**Small ribosomal subunit protein uS2 (RPSA) in Oryctolagus cuniculus**

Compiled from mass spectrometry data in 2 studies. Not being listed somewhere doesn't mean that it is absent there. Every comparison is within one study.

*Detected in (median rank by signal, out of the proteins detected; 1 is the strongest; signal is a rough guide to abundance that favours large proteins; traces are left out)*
- liver (Oryctolagus cuniculus with Rabbit haemorrhagic disease virus)  no. 350 of 1200 (1 study)
- liver  no. 390 of 1100 (1 study)
- heart left ventricle  no. 820 of 4300 (1 study)